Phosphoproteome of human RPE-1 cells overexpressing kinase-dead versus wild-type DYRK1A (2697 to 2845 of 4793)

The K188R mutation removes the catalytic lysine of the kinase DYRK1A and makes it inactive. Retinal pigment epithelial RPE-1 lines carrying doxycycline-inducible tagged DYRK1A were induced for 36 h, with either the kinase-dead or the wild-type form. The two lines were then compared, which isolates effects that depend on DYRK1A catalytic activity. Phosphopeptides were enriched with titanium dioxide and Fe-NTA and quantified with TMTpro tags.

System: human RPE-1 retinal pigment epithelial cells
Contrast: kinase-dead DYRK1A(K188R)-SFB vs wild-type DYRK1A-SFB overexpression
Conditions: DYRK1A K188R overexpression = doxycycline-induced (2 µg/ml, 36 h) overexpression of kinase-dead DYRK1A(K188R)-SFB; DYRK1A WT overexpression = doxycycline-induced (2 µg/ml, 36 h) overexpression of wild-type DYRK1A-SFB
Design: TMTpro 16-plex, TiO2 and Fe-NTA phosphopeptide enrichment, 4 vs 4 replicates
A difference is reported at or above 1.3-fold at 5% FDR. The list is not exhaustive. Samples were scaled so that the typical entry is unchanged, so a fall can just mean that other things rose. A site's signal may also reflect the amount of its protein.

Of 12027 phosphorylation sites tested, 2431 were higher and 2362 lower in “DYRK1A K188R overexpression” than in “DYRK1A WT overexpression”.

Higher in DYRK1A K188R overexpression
{"gene": "MAPRE2", "residue": "S200", "accession": "Q15555", "protein": "Microtubule-associated protein RP/EB family member 2", "factor": "1.8-fold", "replicates agreeing": "4/4"}
{"gene": "DPYSL3", "residue": "S518", "accession": "Q14195", "protein": "Dihydropyrimidinase-related protein 3", "factor": "1.8-fold", "replicates agreeing": "4/4"}
{"gene": "TNKS1BP1", "residue": "S1652", "accession": "Q9C0C2", "protein": "182 kDa tankyrase-1-binding protein", "factor": "1.8-fold", "replicates agreeing": "4/4"}
{"gene": "SRRM2", "residue": "S2382", "accession": "Q9UQ35", "protein": "Serine/arginine repetitive matrix protein 2", "factor": "1.8-fold", "replicates agreeing": "4/4"}
{"gene": "ZC3HC1", "residue": "S395", "accession": "Q86WB0", "protein": "Nuclear-interacting partner of ALK", "factor": "1.8-fold", "replicates agreeing": "4/4"}
{"gene": "PHF2", "residue": "S1056", "accession": "O75151", "protein": "Lysine-specific demethylase PHF2", "factor": "1.8-fold", "replicates agreeing": "4/4"}
{"gene": "SIPA1L3", "residue": "S1382", "accession": "O60292", "protein": "Signal-induced proliferation-associated 1-like protein 3", "factor": "1.8-fold", "replicates agreeing": "4/4"}
{"gene": "EGFR", "residue": "S1059", "accession": "E9PFD7", "protein": "Receptor protein-tyrosine kinase", "factor": "1.8-fold", "replicates agreeing": "4/4"}
{"gene": "VGLL4", "residue": "S52", "accession": "Q14135", "protein": "Transcription cofactor vestigial-like protein 4", "factor": "1.8-fold", "replicates agreeing": "4/4"}
{"gene": "ASXL2", "residue": "S395", "accession": "Q76L83", "protein": "Putative Polycomb group protein ASXL2", "factor": "1.8-fold", "replicates agreeing": "4/4"}
{"gene": "STMN1", "residue": "S4", "accession": "P16949", "protein": "Stathmin", "factor": "1.8-fold", "replicates agreeing": "4/4"}
{"gene": "MAPK14", "residue": "Y182", "accession": "Q16539", "protein": "Mitogen-activated protein kinase 14", "factor": "1.8-fold", "replicates agreeing": "4/4"}
{"gene": "CABLES2", "residue": "S130", "accession": "Q9BTV7", "protein": "CDK5 and ABL1 enzyme substrate 2", "factor": "1.8-fold", "replicates agreeing": "4/4"}
{"gene": "CABIN1", "residue": "S66", "accession": "Q9Y6J0", "protein": "Calcineurin-binding protein cabin-1", "factor": "1.8-fold", "replicates agreeing": "4/4"}
{"gene": "R3HDM2", "residue": "S361", "accession": "Q9Y2K5", "protein": "R3H domain-containing protein 2", "factor": "1.8-fold", "replicates agreeing": "4/4"}
{"gene": "KCTD17", "residue": "T129", "accession": "Q8N5Z5", "protein": "BTB/POZ domain-containing protein KCTD17", "factor": "1.8-fold", "replicates agreeing": "4/4"}
{"gene": "MARCKS", "residue": "S46", "accession": "P29966", "protein": "Myristoylated alanine-rich C-kinase substrate", "factor": "1.8-fold", "replicates agreeing": "4/4"}
{"gene": "NUP85", "residue": "S652", "accession": "Q9BW27", "protein": "Nuclear pore complex protein Nup85", "factor": "1.8-fold", "replicates agreeing": "4/4"}
{"gene": "DYNC1LI2", "residue": "S446", "accession": "O43237", "protein": "Cytoplasmic dynein 1 light intermediate chain 2", "factor": "1.8-fold", "replicates agreeing": "4/4"}
{"gene": "HAUS6", "residue": "T823", "accession": "Q7Z4H7", "protein": "HAUS augmin-like complex subunit 6", "factor": "1.8-fold", "replicates agreeing": "4/4"}
{"gene": "TELO2", "residue": "S836", "accession": "Q9Y4R8", "protein": "Telomere length regulation protein TEL2 homolog", "factor": "1.8-fold", "replicates agreeing": "4/4"}
{"gene": "TRIM28", "residue": "S697", "accession": "Q13263", "protein": "Transcription intermediary factor 1-beta", "factor": "1.8-fold", "replicates agreeing": "4/4"}
{"gene": "ELP4", "residue": "S37", "accession": "Q96EB1", "protein": "Elongator complex protein 4", "factor": "1.8-fold", "replicates agreeing": "4/4"}
{"gene": "MCM3", "residue": "S275", "accession": "P25205", "protein": "DNA replication licensing factor MCM3", "factor": "1.8-fold", "replicates agreeing": "4/4"}
{"gene": "ACIN1", "residue": "S490", "accession": "Q9UKV3", "protein": "Apoptotic chromatin condensation inducer in the nucleus", "factor": "1.8-fold", "replicates agreeing": "4/4"}
{"gene": "CDYL", "residue": "S201", "accession": "Q9Y232", "protein": "Chromodomain Y-like protein", "factor": "1.8-fold", "replicates agreeing": "4/4"}
{"gene": "PARN", "residue": "S557", "accession": "O95453", "protein": "Poly(A)-specific ribonuclease PARN", "factor": "1.8-fold", "replicates agreeing": "4/4"}
{"gene": "TOP2B", "residue": "S1476", "accession": "Q02880", "protein": "DNA topoisomerase 2-beta", "factor": "1.8-fold", "replicates agreeing": "4/4"}
{"gene": "RBM39", "residue": "S117", "accession": "Q14498", "protein": "RNA-binding protein 39", "factor": "1.8-fold", "replicates agreeing": "4/4"}
{"gene": "MDC1", "residue": "S329", "accession": "Q14676", "protein": "Mediator of DNA damage checkpoint protein 1", "factor": "1.8-fold", "replicates agreeing": "4/4"}
{"gene": "MTCL2", "residue": "S1299", "accession": "O94964", "protein": "Microtubule cross-linking factor 2", "factor": "1.8-fold", "replicates agreeing": "4/4"}
{"gene": "NUP133", "residue": "S50", "accession": "Q8WUM0", "protein": "Nuclear pore complex protein Nup133", "factor": "1.8-fold", "replicates agreeing": "4/4"}
{"gene": "NELFA", "residue": "T157", "accession": "Q9H3P2", "protein": "Negative elongation factor A", "factor": "1.8-fold", "replicates agreeing": "4/4"}
{"gene": "PRRC2A", "residue": "S2113", "accession": "P48634", "protein": "Protein PRRC2A", "factor": "1.8-fold", "replicates agreeing": "4/4"}
{"gene": "EHBP1L1", "residue": "S964", "accession": "Q8N3D4", "protein": "EH domain-binding protein 1-like protein 1", "factor": "1.8-fold", "replicates agreeing": "4/4"}
{"gene": "RRP1B", "residue": "S732", "accession": "Q14684", "protein": "Ribosomal RNA processing protein 1 homolog B", "factor": "1.8-fold", "replicates agreeing": "4/4"}
{"gene": "ANAPC1", "residue": "S377", "accession": "Q9H1A4", "protein": "Anaphase-promoting complex subunit 1", "factor": "1.8-fold", "replicates agreeing": "4/4"}
{"gene": "RPL27A", "residue": "S68", "accession": "P46776", "protein": "60S ribosomal protein L27a", "factor": "1.8-fold", "replicates agreeing": "4/4"}
{"gene": "NCBP3", "residue": "S415", "accession": "Q53F19", "protein": "Nuclear cap-binding protein subunit 3", "factor": "1.8-fold", "replicates agreeing": "4/4"}
{"gene": "MAP7D1", "residue": "S446", "accession": "Q3KQU3", "protein": "MAP7 domain-containing protein 1", "factor": "1.8-fold", "replicates agreeing": "4/4"}
{"gene": "SLX4IP", "residue": "S213", "accession": "Q5VYV7", "protein": "Protein SLX4IP", "factor": "1.8-fold", "replicates agreeing": "4/4"}
{"gene": "MYC", "residue": "S77", "accession": "P01106", "protein": "Myc proto-oncogene protein", "factor": "1.8-fold", "replicates agreeing": "4/4"}
{"gene": "RGL2", "residue": "S13", "accession": "O15211", "protein": "Ral guanine nucleotide dissociation stimulator-like 2", "factor": "1.8-fold", "replicates agreeing": "4/4"}
{"gene": "AHNAK", "residue": "T5824", "accession": "Q09666", "protein": "Neuroblast differentiation-associated protein AHNAK", "factor": "1.8-fold", "replicates agreeing": "4/4"}
{"gene": "MED1", "residue": "S1433", "accession": "Q15648", "protein": "Mediator of RNA polymerase II transcription subunit 1", "factor": "1.8-fold", "replicates agreeing": "4/4"}
{"gene": "ZBTB38", "residue": "S801", "accession": "Q8NAP3", "protein": "Zinc finger and BTB domain-containing protein 38", "factor": "1.8-fold", "replicates agreeing": "4/4"}
{"gene": "PCNP", "residue": "S77", "accession": "Q8WW12", "protein": "PEST proteolytic signal-containing nuclear protein", "factor": "1.8-fold", "replicates agreeing": "4/4"}
{"gene": "TRIO", "residue": "S2429", "accession": "O75962", "protein": "Triple functional domain protein", "factor": "1.8-fold", "replicates agreeing": "4/4"}
{"gene": "TNS3", "residue": "S1441", "accession": "Q68CZ2", "protein": "Tensin-3", "factor": "1.8-fold", "replicates agreeing": "4/4"}
{"gene": "PCM1", "residue": "S69", "accession": "Q15154", "protein": "Pericentriolar material 1 protein", "factor": "1.8-fold", "replicates agreeing": "4/4"}
{"gene": "MLLT4", "residue": "T173", "accession": "A8MQ02", "protein": "Afadin", "factor": "1.8-fold", "replicates agreeing": "4/4"}
{"gene": "ATRX", "residue": "S594", "accession": "P46100", "protein": "Transcriptional regulator ATRX", "factor": "1.8-fold", "replicates agreeing": "4/4"}
{"gene": "TLN2", "residue": "S428", "accession": "Q9Y4G6", "protein": "Talin-2", "factor": "1.8-fold", "replicates agreeing": "4/4"}
{"gene": "KIF5B", "residue": "S933", "accession": "P33176", "protein": "Kinesin-1 heavy chain", "factor": "1.8-fold", "replicates agreeing": "4/4"}
{"gene": "MTCL1", "residue": "T1675 and/or S1679", "accession": "Q9Y4B5", "protein": "Microtubule cross-linking factor 1", "factor": "1.8-fold", "replicates agreeing": "4/4"}
{"gene": "PLEKHG3", "residue": "S448", "accession": "A1L390", "protein": "Pleckstrin homology domain-containing family G member 3", "factor": "1.8-fold", "replicates agreeing": "4/4"}
{"gene": "USP10", "residue": "S718", "accession": "Q14694", "protein": "Ubiquitin carboxyl-terminal hydrolase 10", "factor": "1.8-fold", "replicates agreeing": "4/4"}
{"gene": "WDR62", "residue": "S1348", "accession": "O43379", "protein": "WD repeat-containing protein 62", "factor": "1.8-fold", "replicates agreeing": "4/4"}
{"gene": "DCK", "residue": "S15", "accession": "P27707", "protein": "Deoxycytidine kinase", "factor": "1.8-fold", "replicates agreeing": "4/4"}
{"gene": "HAUS7", "residue": "S16", "accession": "Q99871", "protein": "HAUS augmin-like complex subunit 7", "factor": "1.8-fold", "replicates agreeing": "4/4"}
{"gene": "VGLL4", "residue": "S54", "accession": "Q14135", "protein": "Transcription cofactor vestigial-like protein 4", "factor": "1.8-fold", "replicates agreeing": "4/4"}
{"gene": "NCOR1", "residue": "S2088", "accession": "A0A088AWL3", "protein": "Nuclear receptor corepressor 1", "factor": "1.8-fold", "replicates agreeing": "4/4"}
{"gene": "NAV2", "residue": "S1296", "accession": "A0A0A0MTL4", "protein": "Neuron navigator 2", "factor": "1.8-fold", "replicates agreeing": "4/4"}
{"gene": "MAP3K20", "residue": "S633", "accession": "Q9NYL2", "protein": "Mitogen-activated protein kinase kinase kinase 20", "factor": "1.8-fold", "replicates agreeing": "4/4"}
{"gene": "NELFE", "residue": "S131", "accession": "P18615", "protein": "Negative elongation factor E", "factor": "1.8-fold", "replicates agreeing": "4/4"}
{"gene": "FLYWCH2", "residue": "S21", "accession": "Q96CP2", "protein": "FLYWCH family member 2", "factor": "1.8-fold", "replicates agreeing": "4/4"}
{"gene": "PKN1", "residue": "S533 and/or S537", "accession": "Q16512", "protein": "Serine/threonine-protein kinase N1", "factor": "1.8-fold", "replicates agreeing": "4/4"}
{"gene": "TMPO", "residue": "T355", "accession": "P42167", "protein": "Lamina-associated polypeptide 2, isoforms beta/gamma", "factor": "1.8-fold", "replicates agreeing": "4/4"}
{"gene": "SIPA1L1", "residue": "S162", "accession": "O43166", "protein": "Signal-induced proliferation-associated 1-like protein 1", "factor": "1.8-fold", "replicates agreeing": "4/4"}
{"gene": "MRFAP1L2", "residue": "S18", "accession": "B2RBV5", "protein": "MORF4 family associated protein 1 like 2", "factor": "1.8-fold", "replicates agreeing": "4/4"}
{"gene": "KLF16", "residue": "S99", "accession": "Q9BXK1", "protein": "Krueppel-like factor 16", "factor": "1.8-fold", "replicates agreeing": "4/4"}
{"gene": "KIAA1468", "residue": "S453", "accession": "A0A075B785", "protein": "LisH domain and HEAT repeat-containing protein KIAA1468", "factor": "1.8-fold", "replicates agreeing": "4/4"}
{"gene": "NUP153", "residue": "S614", "accession": "P49790", "protein": "Nuclear pore complex protein Nup153", "factor": "1.8-fold", "replicates agreeing": "4/4"}
{"gene": "EIF4B", "residue": "S422", "accession": "P23588", "protein": "Eukaryotic translation initiation factor 4B", "factor": "1.8-fold", "replicates agreeing": "4/4"}

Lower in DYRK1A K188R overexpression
{"gene": "AKAP12", "residue": "S504", "accession": "Q02952", "description": "A-kinase anchor protein 12", "factor": "1.6-fold", "replicates agreeing": "4/4"}
{"gene": "PDLIM1", "residue": "S90", "accession": "O00151", "description": "PDZ and LIM domain protein 1", "factor": "1.6-fold", "replicates agreeing": "4/4"}
{"gene": "RALY", "residue": "S295", "accession": "Q9UKM9", "description": "RNA-binding protein Raly", "factor": "1.6-fold", "replicates agreeing": "4/4"}
{"gene": "DLG4", "residue": "S295", "accession": "P78352", "description": "Disks large homolog 4", "factor": "1.6-fold", "replicates agreeing": "4/4"}
{"gene": "ARHGAP12", "residue": "S215", "accession": "Q8IWW6", "description": "Rho GTPase-activating protein 12", "factor": "1.6-fold", "replicates agreeing": "4/4"}
{"gene": "ALG3", "residue": "S13", "accession": "Q92685", "description": "Dol-P-Man:Man(5)GlcNAc(2)-PP-Dol alpha-1,3-mannosyltransferase", "factor": "1.6-fold", "replicates agreeing": "4/4"}
{"gene": "STK10", "residue": "S964", "accession": "O94804", "description": "Serine/threonine-protein kinase 10", "factor": "1.6-fold", "replicates agreeing": "4/4"}
{"gene": "LMTK2", "residue": "S886", "accession": "Q8IWU2", "description": "Serine/threonine-protein kinase LMTK2", "factor": "1.6-fold", "replicates agreeing": "4/4"}
{"gene": "ATP2B4", "residue": "S13", "accession": "P23634", "description": "Plasma membrane calcium-transporting ATPase 4", "factor": "1.6-fold", "replicates agreeing": "4/4"}
{"gene": "SPEG", "residue": "S557", "accession": "Q15772", "description": "Striated muscle preferentially expressed protein kinase", "factor": "1.6-fold", "replicates agreeing": "4/4"}
{"gene": "RPAP2", "residue": "S429", "accession": "Q8IXW5", "description": "Putative RNA polymerase II subunit B1 CTD phosphatase RPAP2", "factor": "1.6-fold", "replicates agreeing": "4/4"}
{"gene": "PRKAR2B", "residue": "S83 and/or S85", "accession": "P31323", "description": "cAMP-dependent protein kinase type II-beta regulatory subunit", "factor": "1.6-fold", "replicates agreeing": "4/4"}
{"gene": "PURB", "residue": "S304", "accession": "Q96QR8", "description": "Transcriptional regulator protein Pur-beta", "factor": "1.6-fold", "replicates agreeing": "4/4"}
{"gene": "BIN1", "residue": "S296", "accession": "O00499", "description": "Myc box-dependent-interacting protein 1", "factor": "1.6-fold", "replicates agreeing": "4/4"}
{"gene": "SLC4A7", "residue": "S1213", "accession": "Q9Y6M7", "description": "Sodium bicarbonate cotransporter 3", "factor": "1.6-fold", "replicates agreeing": "4/4"}
{"gene": "PLEC", "residue": "S1721", "accession": "Q15149", "description": "Plectin", "factor": "1.6-fold", "replicates agreeing": "4/4"}
{"gene": "MPDZ", "residue": "S354", "accession": "O75970", "description": "Multiple PDZ domain protein", "factor": "1.6-fold", "replicates agreeing": "4/4"}
{"gene": "SRRM2", "residue": "S1694", "accession": "Q9UQ35", "description": "Serine/arginine repetitive matrix protein 2", "factor": "1.6-fold", "replicates agreeing": "4/4"}
{"gene": "PWP1", "residue": "S57", "accession": "Q13610", "description": "Periodic tryptophan protein 1 homolog", "factor": "1.6-fold", "replicates agreeing": "4/4"}
{"gene": "YEATS2", "residue": "S465", "accession": "Q9ULM3", "description": "YEATS domain-containing protein 2", "factor": "1.6-fold", "replicates agreeing": "4/4"}
{"gene": "RRAS2", "residue": "T190", "accession": "P62070", "description": "Ras-related protein R-Ras2", "factor": "1.6-fold", "replicates agreeing": "4/4"}
{"gene": "CTNND1", "residue": "S269", "accession": "O60716", "description": "Catenin delta-1", "factor": "1.6-fold", "replicates agreeing": "4/4"}
{"gene": "ZDHHC18", "residue": "S61", "accession": "Q9NUE0", "description": "Palmitoyltransferase ZDHHC18", "factor": "1.6-fold", "replicates agreeing": "4/4"}
{"gene": "DOT1L", "residue": "S899 and/or S902", "accession": "Q8TEK3", "description": "Histone-lysine N-methyltransferase, H3 lysine-79 specific", "factor": "1.6-fold", "replicates agreeing": "4/4"}
{"gene": "TFAP2A", "residue": "S223", "accession": "P05549", "description": "Transcription factor AP-2-alpha", "factor": "1.6-fold", "replicates agreeing": "4/4"}
{"gene": "WDR55", "residue": "S14", "accession": "Q9H6Y2", "description": "WD repeat-containing protein 55", "factor": "1.6-fold", "replicates agreeing": "4/4"}
{"gene": "SEPTIN9", "residue": "S85", "accession": "Q9UHD8", "description": "Septin-9", "factor": "1.6-fold", "replicates agreeing": "4/4"}
{"gene": "NDEL1", "residue": "S194", "accession": "Q9GZM8", "description": "Nuclear distribution protein nudE-like 1", "factor": "1.6-fold", "replicates agreeing": "4/4"}
{"gene": "BAIAP2L1", "residue": "S414", "accession": "Q9UHR4", "description": "BAR/IMD domain-containing adapter protein 2-like 1", "factor": "1.6-fold", "replicates agreeing": "4/4"}
{"gene": "RBM15", "residue": "S724", "accession": "Q96T37", "description": "Putative RNA-binding protein 15", "factor": "1.6-fold", "replicates agreeing": "4/4"}
{"gene": "BRD1", "residue": "S803", "accession": "O95696", "description": "Bromodomain-containing protein 1", "factor": "1.6-fold", "replicates agreeing": "4/4"}
{"gene": "ADAM9", "residue": "Y769", "accession": "Q13443", "description": "Disintegrin and metalloproteinase domain-containing protein 9", "factor": "1.6-fold", "replicates agreeing": "4/4"}
{"gene": "LARP4B", "residue": "S601", "accession": "Q92615", "description": "La-related protein 4B", "factor": "1.6-fold", "replicates agreeing": "4/4"}
{"gene": "DAB2IP", "residue": "S656", "accession": "H0Y3A3", "description": "Disabled homolog 2-interacting protein", "factor": "1.6-fold", "replicates agreeing": "4/4"}
{"gene": "NAA30", "residue": "S189", "accession": "Q147X3", "description": "N-alpha-acetyltransferase 30", "factor": "1.6-fold", "replicates agreeing": "4/4"}
{"gene": "PRICKLE2", "residue": "T534", "accession": "Q7Z3G6", "description": "Prickle-like protein 2", "factor": "1.6-fold", "replicates agreeing": "4/4"}
{"gene": "LOC400499", "residue": "S2450", "accession": "M0QZD8", "description": "Vitellogenin domain-containing protein", "factor": "1.6-fold", "replicates agreeing": "4/4"}
{"gene": "ABCC1", "residue": "S921", "accession": "P33527", "description": "Multidrug resistance-associated protein 1", "factor": "1.6-fold", "replicates agreeing": "4/4"}
{"gene": "SCAMP2", "residue": "S319", "accession": "O15127", "description": "Secretory carrier-associated membrane protein 2", "factor": "1.6-fold", "replicates agreeing": "4/4"}
{"gene": "RNPC3", "residue": "S108", "accession": "Q96LT9", "description": "RNA-binding protein 40", "factor": "1.6-fold", "replicates agreeing": "4/4"}
{"gene": "MCM3AP", "residue": "S430", "accession": "O60318", "description": "Germinal-center associated nuclear protein", "factor": "1.6-fold", "replicates agreeing": "4/4"}
{"gene": "CTTN", "residue": "T399", "accession": "Q14247", "description": "Src substrate cortactin", "factor": "1.6-fold", "replicates agreeing": "4/4"}
{"gene": "FAM171A1", "residue": "S422", "accession": "Q5VUB5", "description": "Protein FAM171A1", "factor": "1.6-fold", "replicates agreeing": "4/4"}
{"gene": "CHD3", "residue": "S713", "accession": "Q12873", "description": "Chromodomain-helicase-DNA-binding protein 3", "factor": "1.6-fold", "replicates agreeing": "4/4"}
{"gene": "TNIK", "residue": "S769", "accession": "Q9UKE5", "description": "TRAF2 and NCK-interacting protein kinase", "factor": "1.6-fold", "replicates agreeing": "4/4"}
{"gene": "CCNY", "residue": "S324", "accession": "Q8ND76", "description": "Cyclin-Y", "factor": "1.6-fold", "replicates agreeing": "4/4"}
{"gene": "KRBA1", "residue": "S355", "accession": "A5PL33", "description": "Protein KRBA1", "factor": "1.6-fold", "replicates agreeing": "4/4"}
{"gene": "TP53", "residue": "S392", "accession": "P04637", "description": "Cellular tumor antigen p53", "factor": "1.6-fold", "replicates agreeing": "4/4"}
{"gene": "IGF2R", "residue": "S2409", "accession": "P11717", "description": "Cation-independent mannose-6-phosphate receptor", "factor": "1.6-fold", "replicates agreeing": "4/4"}
{"gene": "MEF2D", "residue": "S98", "accession": "Q14814", "description": "Myocyte-specific enhancer factor 2D", "factor": "1.6-fold", "replicates agreeing": "4/4"}
{"gene": "EIF2A", "residue": "S506", "accession": "Q9BY44", "description": "Eukaryotic translation initiation factor 2A", "factor": "1.6-fold", "replicates agreeing": "4/4"}
{"gene": "IRF2BPL", "residue": "S547", "accession": "Q9H1B7", "description": "Probable E3 ubiquitin-protein ligase IRF2BPL", "factor": "1.6-fold", "replicates agreeing": "4/4"}
{"gene": "SPECC1", "residue": "S317", "accession": "Q5M775", "description": "Cytospin-B", "factor": "1.6-fold", "replicates agreeing": "4/4"}
{"gene": "TBC1D10A", "residue": "S497", "accession": "Q9BXI6", "description": "TBC1 domain family member 10A", "factor": "1.6-fold", "replicates agreeing": "4/4"}
{"gene": "CREBBP", "residue": "S2063", "accession": "Q92793", "description": "CREB-binding protein", "factor": "1.6-fold", "replicates agreeing": "4/4"}
{"gene": "SEC16A", "residue": "S1223", "accession": "O15027", "description": "Protein transport protein Sec16A", "factor": "1.6-fold", "replicates agreeing": "4/4"}
{"gene": "BABAM1", "residue": "S29", "accession": "Q9NWV8", "description": "BRISC and BRCA1-A complex member 1", "factor": "1.6-fold", "replicates agreeing": "4/4"}
{"gene": "AKAP13", "residue": "S1929", "accession": "Q12802", "description": "A-kinase anchor protein 13", "factor": "1.6-fold", "replicates agreeing": "4/4"}
{"gene": "WBP4", "residue": "S277", "accession": "O75554", "description": "WW domain-binding protein 4", "factor": "1.6-fold", "replicates agreeing": "4/4"}
{"gene": "UVSSA", "residue": "T242", "accession": "Q2YD98", "description": "UV-stimulated scaffold protein A", "factor": "1.6-fold", "replicates agreeing": "4/4"}
{"gene": "SRRM2", "residue": "S1073", "accession": "Q9UQ35", "description": "Serine/arginine repetitive matrix protein 2", "factor": "1.6-fold", "replicates agreeing": "4/4"}
{"gene": "TLN1", "residue": "S2127", "accession": "Q9Y490", "description": "Talin-1", "factor": "1.6-fold", "replicates agreeing": "4/4"}
{"gene": "PPP1R12A", "residue": "S908", "accession": "O14974", "description": "Protein phosphatase 1 regulatory subunit 12A", "factor": "1.6-fold", "replicates agreeing": "4/4"}
{"gene": "CTR9", "residue": "S941 and/or S943", "accession": "Q6PD62", "description": "RNA polymerase-associated protein CTR9 homolog", "factor": "1.6-fold", "replicates agreeing": "4/4"}
{"gene": "VAMP4", "residue": "S30", "accession": "O75379", "description": "Vesicle-associated membrane protein 4", "factor": "1.6-fold", "replicates agreeing": "4/4"}
{"gene": "PRRC2A", "residue": "S1014", "accession": "P48634", "description": "Protein PRRC2A", "factor": "1.6-fold", "replicates agreeing": "4/4"}
{"gene": "FLNA", "residue": "S1301", "accession": "P21333", "description": "Filamin-A", "factor": "1.6-fold", "replicates agreeing": "4/4"}
{"gene": "WASF2", "residue": "S474", "accession": "Q9Y6W5", "description": "Actin-binding protein WASF2", "factor": "1.6-fold", "replicates agreeing": "4/4"}
{"gene": "MAP1B", "residue": "S1438", "accession": "P46821", "description": "Microtubule-associated protein 1B", "factor": "1.6-fold", "replicates agreeing": "4/4"}
{"gene": "RBM15", "residue": "S781", "accession": "Q96T37", "description": "Putative RNA-binding protein 15", "factor": "1.6-fold", "replicates agreeing": "4/4"}
{"gene": "ZNF644", "residue": "S572", "accession": "A0A087WZL9", "description": "Zinc finger protein 644", "factor": "1.6-fold", "replicates agreeing": "4/4"}
{"gene": "HIVEP1", "residue": "S1735", "accession": "F5H212", "description": "Zinc finger protein 40", "factor": "1.6-fold", "replicates agreeing": "4/4"}
{"gene": "DDR2", "residue": "S461", "accession": "Q16832", "description": "Discoidin domain-containing receptor 2", "factor": "1.6-fold", "replicates agreeing": "4/4"}
{"gene": "AKAP5", "residue": "S22", "accession": "P24588", "description": "A-kinase anchor protein 5", "factor": "1.6-fold", "replicates agreeing": "4/4"}
{"gene": "SNU13", "residue": "S122", "accession": "P55769", "description": "NHP2-like protein 1", "factor": "1.6-fold", "replicates agreeing": "4/4"}